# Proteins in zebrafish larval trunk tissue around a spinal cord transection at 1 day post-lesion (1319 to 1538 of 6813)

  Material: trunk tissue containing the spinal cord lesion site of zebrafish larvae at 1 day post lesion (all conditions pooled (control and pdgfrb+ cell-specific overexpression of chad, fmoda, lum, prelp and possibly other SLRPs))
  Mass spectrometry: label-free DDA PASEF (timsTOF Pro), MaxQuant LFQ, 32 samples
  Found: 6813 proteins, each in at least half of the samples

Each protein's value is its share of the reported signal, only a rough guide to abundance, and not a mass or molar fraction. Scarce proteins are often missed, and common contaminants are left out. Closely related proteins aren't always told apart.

| Symbol | Protein | Amount (%) | Detected in |
| --- | --- | --- | --- |
| anxa2b | Annexin | 0.011 | 32/32 |
| ncln | BOS complex subunit ncln | 0.011 | 32/32 |
| zgc:92481 | von Willebrand factor A domain-containing 5A | 0.011 | 32/32 |
| srprb | Signal recognition particle receptor subunit beta | 0.011 | 32/32 |
| sae1 | SUMO-activating enzyme subunit 1 | 0.011 | 32/32 |
| CU929240.1 | Argonaute RISC catalytic component 2 | 0.011 | 32/32 |
| iars2 | Isoleucyl-tRNA synthetase | 0.011 | 32/32 |
| anxa3a | Annexin | 0.011 | 32/32 |
| sf3a1 | Novel protein similar to human splicing factor 3a, subunit 1, 120kD (SF3A1) | 0.011 | 32/32 |
| ptbp3 | Polypyrimidine tract-binding protein 3 | 0.011 | 32/32 |
| si:ch211-236l14.3 | Carnitine O-palmitoyltransferase | 0.011 | 24/32 |
| fkbp2 | Peptidylprolyl isomerase | 0.011 | 32/32 |
| arpc1a | Actin-related protein 2/3 complex subunit | 0.011 | 32/32 |
| bcam | Basal cell adhesion molecule (Lutheran blood group) | 0.011 | 32/32 |
| sumo2/sumo3l/sumo3 | Small ubiquitin-related modifier 2 | 0.011 | 24/32 |
| ide | Insulin-degrading enzyme | 0.011 | 32/32 |
| plscr3b | Phospholipid scramblase | 0.011 | 32/32 |
| uchl5 | Ubiquitin carboxyl-terminal hydrolase | 0.011 | 32/32 |
| sept10 | Septin | 0.011 | 32/32 |
| rbp4 | Retinol binding protein | 0.011 | 32/32 |
| acads | Acyl-CoA dehydrogenase short chain | 0.011 | 32/32 |
| atp6v1g1 | V-type proton ATPase subunit G | 0.011 | 32/32 |
| flot1a | Flotillin | 0.011 | 32/32 |
| cbx5 | Chromobox homolog 5 (HP1 alpha homolog, Drosophila) | 0.011 | 32/32 |
| cth | Cystathionine gamma-lyase | 0.011 | 32/32 |
| shmt2 | Glycine hydroxymethyltransferase | 0.011 | 32/32 |
| sgcb | Beta-sarcoglycan | 0.011 | 32/32 |
| trim55a | Tripartite motif-containing 55a | 0.011 | 32/32 |
| rab41 | RAB41, member RAS oncogene family | 0.011 | 31/32 |
| apmap | Adipocyte plasma membrane-associated protein | 0.011 | 32/32 |
| nipsnap3a | Nipsnap homolog 3A (C. elegans) | 0.011 | 32/32 |
| pvalb7 | Parvalbumin-7 | 0.011 | 32/32 |
| ilvbl | 2-hydroxyacyl-CoA lyase 2 | 0.011 | 32/32 |
| tnni2a.1 | Tnni2a.1 protein | 0.011 | 32/32 |
| itgb3a | Integrin beta | 0.011 | 32/32 |
| dync2h1 | Cytoplasmic dynein 2 heavy chain 1 | 0.011 | 16/32 |
| ssr1 | Signal sequence receptor subunit alpha | 0.011 | 32/32 |
| atp6v1e1b | ATPase H+-transporting V1 subunit E1b | 0.011 | 32/32 |
| slc25a1b | Tricarboxylate transport protein B, mitochondrial | 0.011 | 32/32 |
| mars | Methionine--tRNA ligase, cytoplasmic | 0.011 | 32/32 |
| srp54 | Signal recognition particle subunit SRP54 | 0.011 | 32/32 |
| drg1 | Developmentally-regulated GTP-binding protein 1 | 0.011 | 32/32 |
| ddt | D-dopachrome tautomerase | 0.011 | 32/32 |
| atp6v1h | V-type proton ATPase subunit H | 0.011 | 32/32 |
| tpd52l2b | Tpd52-like 2b | 0.011 | 32/32 |
| lamp1 | Lysosomal-associated membrane protein 1b | 0.011 | 32/32 |
| glo1 | Lactoylglutathione lyase | 0.011 | 32/32 |
| psmd2 | RPN1_RPN2_N domain-containing protein | 0.011 | 32/32 |
| sgcd | Sarcoglycan delta | 0.011 | 32/32 |
| rrbp1a | Ribosome-binding protein 1a | 0.011 | 32/32 |
| comp | Cartilage oligomeric matrix protein | 0.011 | 32/32 |
| lgmn | Asparaginyl endopeptidase | 0.011 | 32/32 |
| apoa4b.2 | Apolipoprotein A-IV b, tandem duplicate 2 | 0.011 | 32/32 |
| eif2a | Eukaryotic translation initiation factor 2A | 0.011 | 32/32 |
| retsatl | Inactive all-trans-retinol 13,14-reductase | 0.011 | 32/32 |
| arcn1b | Coatomer subunit delta | 0.011 | 32/32 |
| cope | Coatomer subunit epsilon | 0.011 | 32/32 |
| ociad1 | OCIA domain-containing protein 1 | 0.011 | 32/32 |
| dnm2a | Dynamin GTPase | 0.011 | 32/32 |
| gmpr | GMP reductase | 0.011 | 32/32 |
| tomm70a | Translocase of outer mitochondrial membrane 70 homolog A (S. cerevisiae) | 0.011 | 32/32 |
| ppp2r4 | Serine/threonine-protein phosphatase 2A activator | 0.011 | 32/32 |
| mcm7 | DNA replication licensing factor MCM7 | 0.011 | 32/32 |
| nutf2 | Novel protein similar to vertebrate nuclear transport factor 2 (NUTF2) | 0.011 | 32/32 |
| sult1st1 | Cytosolic sulfotransferase 1 | 0.011 | 32/32 |
| prep | Prolyl endopeptidase | 0.011 | 32/32 |
| cdh1 | Cadherin-1 | 0.011 | 32/32 |
| hnrnpd | Heterogeneous nuclear ribonucleoprotein D | 0.011 | 32/32 |
| idh3g | Isocitrate dehydrogenase | 0.011 | 32/32 |
| cyc | Cytochrome c | 0.011 | 32/32 |
| rnaset2 | Ribonuclease T2 | 0.011 | 32/32 |
| sec13 | GATOR complex protein SEC13 | 0.011 | 32/32 |
| si:ch211-62a1.3 |  | 0.011 | 32/32 |
| mcm2 | DNA replication licensing factor MCM2 | 0.011 | 32/32 |
| ndufa3 | Complex I-B9 | 0.011 | 24/32 |
| tprb | Nucleoprotein TPR | 0.011 | 32/32 |
| shmt1 | Serine hydroxymethyltransferase | 0.011 | 32/32 |
| ak2 | Adenylate kinase 2, mitochondrial | 0.011 | 32/32 |
| strap | Serine/threonine kinase receptor-associated protein | 0.011 | 32/32 |
| cisd1 | CDGSH iron sulfur domain 1 | 0.011 | 32/32 |
| si:dkey-222f8.3 | Poly(U)-specific endoribonuclease | 0.011 | 32/32 |
| porb | NADPH--cytochrome P450 reductase | 0.011 | 32/32 |
| pcbp2 | Poly(rC)-binding protein 2 | 0.011 | 32/32 |
| prr33 | Proline-rich 33 | 0.011 | 32/32 |
| zgc:92027 |  | 0.011 | 32/32 |
| ddx1 | ATP-dependent RNA helicase DDX1 | 0.011 | 32/32 |
| farsa | Phenylalanine--tRNA ligase alpha subunit | 0.011 | 32/32 |
| pgrmc1 | Progesterone receptor membrane component 1 | 0.011 | 32/32 |
| glg1a | Golgi apparatus protein 1 | 0.011 | 32/32 |
| hnrpkl | Heterogeneous nuclear ribonucleoprotein K | 0.011 | 32/32 |
| si:dkey-222n6.2 | Si:dkey-222n6.2 | 0.01 | 32/32 |
| hcls1 | Hematopoietic cell-specific Lyn substrate 1 | 0.01 | 32/32 |
| dnaja2l | DnaJ heat shock protein family (Hsp40) member A2b | 0.01 | 32/32 |
| atp2a2b | Calcium-transporting ATPase | 0.01 | 32/32 |
| aars1 | Alanine--tRNA ligase | 0.01 | 24/32 |
| snrpe | Small nuclear ribonucleoprotein E | 0.01 | 32/32 |
| ruvbl1 | RuvB-like 1 | 0.01 | 32/32 |
| pafah1b3 | Platelet-activating factor acetylhydrolase, isoform Ib, gamma subunit | 0.01 | 32/32 |
| stau2 | Double-stranded RNA-binding protein Staufen homolog 2 | 0.01 | 32/32 |
| pds5b | PDS5 cohesin-associated factor B | 0.01 | 32/32 |
| wars1 | Tryptophanyl-tRNA synthetase 1 | 0.01 | 32/32 |
| hexb | Beta-hexosaminidase | 0.01 | 32/32 |
| psmb2 | Proteasome subunit beta | 0.01 | 32/32 |
| LOC100329748 | Uncharacterized protein | 0.01 | 22/32 |
| hdac1 | Histone deacetylase 1 | 0.01 | 32/32 |
| LOC101883373 | Prostaglandin F2 receptor inhibitor | 0.01 | 32/32 |
| asns | Asparagine synthetase [glutamine-hydrolyzing] | 0.01 | 32/32 |
| cmya5 | Cardiomyopathy associated 5 like | 0.01 | 32/32 |
| gsr | Glutathione reductase | 0.01 | 32/32 |
| synm | Synemin, intermediate filament protein | 0.01 | 32/32 |
| psmd12 | Proteasome (Prosome, macropain) 26S subunit, non-ATPase, 12 | 0.01 | 32/32 |
| rangap1a | RAN GTPase-activating protein 1a | 0.01 | 32/32 |
| pin1 | Peptidyl-prolyl cis-trans isomerase | 0.01 | 32/32 |
| kpna3 | Importin subunit alpha | 0.01 | 32/32 |
| usp24 | Ubiquitin-specific peptidase 24 | 0.01 | 32/32 |
| zgc:66101 | Serine/threonine-protein kinase SIK3 homolog | 0.01 | 29/32 |
| vtg3 | Phosvitin | 0.01 | 32/32 |
| OTTDARG00000022263 | Dolichyl-diphosphooligosaccharide--protein glycotransferase | 0.01 | 32/32 |
| gcdha | Glutaryl-CoA dehydrogenase b | 0.01 | 32/32 |
| smx5 | U6 snRNA-associated Sm-like protein LSm2 | 0.01 | 32/32 |
| eftud2 | 116 kDa U5 small nuclear ribonucleoprotein component | 0.01 | 32/32 |
| hnrnpc | Heterogeneous nuclear ribonucleoprotein C | 0.01 | 32/32 |
| psmb7 | Proteasome subunit beta | 0.01 | 32/32 |
| si:ch211-125o16.4 | Uncharacterized protein | 0.01 | 32/32 |
| ap2m1b/ap2m1a | AP-2 complex subunit mu-B | 0.01 | 32/32 |
| lama2 | Laminin, alpha 2 | 0.01 | 32/32 |
| zgc:100864 | GDP-4-keto-6-deoxy-D-mannose-3,5-epimerase-4-reductase | 0.01 | 32/32 |
| sec31a | Protein transport protein Sec31A | 0.01 | 32/32 |
| prkar1aa | cAMP-dependent protein kinase type I-alpha regulatory subunit | 0.01 | 32/32 |
| tbc1d23 | TBC1 domain family member 23 | 0.01 | 32/32 |
| top2b | DNA topoisomerase 2 | 0.01 | 32/32 |
| lsm7 | LSM7 homolog, U6 small nuclear RNA and mRNA degradation-associated | 0.01 | 32/32 |
| selenbp1 | Methanethiol oxidase | 0.01 | 32/32 |
| pgp | Phosphoglycolate phosphatase | 0.01 | 32/32 |
| eif3f | Eukaryotic translation initiation factor 3, subunit F | 0.01 | 32/32 |
| g3bp2b | Uncharacterized protein LOC406683 | 0.01 | 32/32 |
| ppp6c | Serine/threonine-protein phosphatase | 0.01 | 32/32 |
| flii | FLII actin-remodeling protein | 0.01 | 32/32 |
| sec61al1/sec61al2 | Protein transport protein Sec61 subunit alpha-like 1 | 0.01 | 16/32 |
| me1 | Malic enzyme | 0.01 | 32/32 |
| gspt1 | G1 to S phase transition 1 | 0.01 | 32/32 |
| gpd1l | Glycerol-3-phosphate dehydrogenase 1-like protein | 0.01 | 32/32 |
| hk1 | Hexokinase | 0.01 | 32/32 |
| pfklb | ATP-dependent 6-phosphofructokinase | 0.0099 | 32/32 |
| zgc:77938 | Alcohol dehydrogenase 6 | 0.0099 | 32/32 |
| usp7 | Ubiquitin carboxyl-terminal hydrolase 7 | 0.0099 | 32/32 |
| zgc:56235 | Voltage-dependent anion-selective channel protein 3 | 0.0099 | 32/32 |
| snrpb | Small nuclear ribonucleoprotein-associated protein | 0.0099 | 32/32 |
| E7FDL8 | J domain-containing protein | 0.0099 | 32/32 |
| cog3 | Component of oligomeric Golgi complex 3 | 0.0099 | 32/32 |
| erp44 | Endoplasmic reticulum protein 44 | 0.0099 | 32/32 |
| atp6v0ca | V-type proton ATPase proteolipid subunit | 0.0098 | 32/32 |
| lonp1 | Lon protease homolog, mitochondrial | 0.0098 | 32/32 |
| sub1a | Activated RNA polymerase II transcriptional coactivator p15 | 0.0098 | 32/32 |
| txnl1 | Thioredoxin-like 1 | 0.0098 | 32/32 |
| LOC402879 | RING-type E3 ubiquitin transferase | 0.0098 | 32/32 |
| atl3 | Atlastin 3 | 0.0098 | 32/32 |
| cspg4 | Chondroitin sulfate proteoglycan 4 | 0.0098 | 32/32 |
| pmpca | Alpha-MPP | 0.0098 | 32/32 |
| ganabb | Glucosidase, alpha | 0.0098 | 32/32 |
| dhtkd1 | 2-oxoadipate dehydrogenase complex component E1 | 0.0098 | 32/32 |
| ndufa2 | NADH dehydrogenase [ubiquinone] 1 alpha subcomplex subunit 2 | 0.0098 | 32/32 |
| gys1 | Glycogen [starch] synthase | 0.0098 | 32/32 |
| atp6v1c1a | V-type proton ATPase subunit C 1-A | 0.0098 | 32/32 |
| mpx | Myeloid-specific peroxidase | 0.0097 | 32/32 |
| pck2 | Phosphoenolpyruvate carboxykinase (GTP) | 0.0097 | 32/32 |
| sri | Sorcin | 0.0097 | 32/32 |
| gpd1a | Glycerol-3-phosphate dehydrogenase | 0.0097 | 32/32 |
| ddah2 | Dimethylargininase | 0.0097 | 32/32 |
| rhot1a | Mitochondrial Rho GTPase 1-A | 0.0097 | 32/32 |
| wu:fd55e12 | D-arabinitol 2-dehydrogenase [ribulose-forming] | 0.0097 | 32/32 |
| skic8 | Superkiller complex protein 8 | 0.0097 | 32/32 |
| zgc:56095 | Ferritin | 0.0097 | 32/32 |
| myg1 | Myg1 exonuclease | 0.0097 | 32/32 |
| sf3b4 | Splicing factor 3b, subunit 4 | 0.0097 | 32/32 |
| smarcc1a | SWI/SNF-related, matrix-associated, actin-dependent regulator of chromatin, subfamily c, member 1a | 0.0097 | 32/32 |
| lrpap1 | Low density lipoprotein receptor-related protein-associated protein 1 | 0.0096 | 32/32 |
| fkbp11 | Peptidylprolyl isomerase | 0.0096 | 32/32 |
| txlnba | Taxilin beta a | 0.0096 | 32/32 |
| tuba1a | Tubulin alpha chain | 0.0096 | 16/32 |
| si:dkey-152p16.6 | Thymosin beta | 0.0096 | 29/32 |
| cav1 | Caveolin | 0.0096 | 24/32 |
| aldh1l1 | 10-formyltetrahydrofolate dehydrogenase | 0.0096 | 32/32 |
| dpp9 | Dipeptidyl peptidase 9 | 0.0096 | 32/32 |
| rab5ab | RAB5A, member RAS oncogene family like | 0.0096 | 32/32 |
| setd3 | Actin-histidine N-methyltransferase | 0.0096 | 32/32 |
| abhd10b | Transgelin 3b | 0.0096 | 32/32 |
| cab39l | Calcium-binding protein 39-like | 0.0095 | 32/32 |
| llgl1 | LLGL scribble cell polarity complex component 1 | 0.0095 | 32/32 |
| rmdn1 | Regulator of microtubule dynamics 1 | 0.0095 | 32/32 |
| pgm2 | Phosphoglucomutase 2 | 0.0095 | 32/32 |
| g6pd | Glucose-6-phosphate 1-dehydrogenase | 0.0095 | 32/32 |
| tyrp1b | Tyrosinase-related protein 1b | 0.0095 | 32/32 |
| alcama | CD166 antigen homolog A | 0.0094 | 32/32 |
| top1l | DNA topoisomerase I | 0.0094 | 32/32 |
| FP085405.1 | Heterogeneous nuclear ribonucleoprotein U-like 1 like | 0.0094 | 32/32 |
| dhfr | Dihydrofolate reductase | 0.0094 | 32/32 |
| fkbp4 | Peptidylprolyl isomerase | 0.0094 | 32/32 |
| s100a1 | Protein S100 | 0.0094 | 32/32 |
| txndc17 | Thioredoxin domain-containing protein 17 | 0.0094 | 32/32 |
| ssrp1a | FACT complex subunit SSRP1 | 0.0094 | 32/32 |
| smyd2b | N-lysine methyltransferase SMYD2-B | 0.0094 | 32/32 |
| myoz2b | Myozenin 2b | 0.0094 | 32/32 |
| dysf | Dysferlin, limb girdle muscular dystrophy 2B (autosomal recessive) | 0.0094 | 32/32 |
| myh11b | Myosin, heavy chain 11b, smooth muscle | 0.0094 | 32/32 |
| rpa3 | Replication protein A3 | 0.0093 | 32/32 |
| calub | Calumenin-B | 0.0093 | 32/32 |
| rpa1 | Replication protein A 70 kDa DNA-binding subunit | 0.0093 | 32/32 |
| serpinb1 | Serpin peptidase inhibitor, clade B (Ovalbumin), member 1 | 0.0093 | 32/32 |
| mtap | S-methyl-5'-thioadenosine phosphorylase | 0.0093 | 32/32 |
| foxp1b | Forkhead box protein P1-B | 0.0093 | 16/32 |
| prosc | Pyridoxal phosphate homeostasis protein | 0.0093 | 32/32 |
| nup155 | Nucleoporin 155 | 0.0093 | 32/32 |
| ppdpfb | Pancreatic progenitor cell differentiation and proliferation factor B | 0.0092 | 32/32 |
| dhx9 | DEAH box protein 9 | 0.0092 | 32/32 |
| carhsp1 | Calcium-regulated heat stable protein 1 | 0.0092 | 32/32 |
| postna | Periostin, osteoblast-specific factor a | 0.0092 | 32/32 |
| ppp3ccb | Serine/threonine-protein phosphatase | 0.0092 | 32/32 |
| pbld2 | Phenazine biosynthesis-like protein domain-containing 2 | 0.0092 | 32/32 |
| cstf1 | Cleavage stimulation factor 50 kDa subunit | 0.0092 | 32/32 |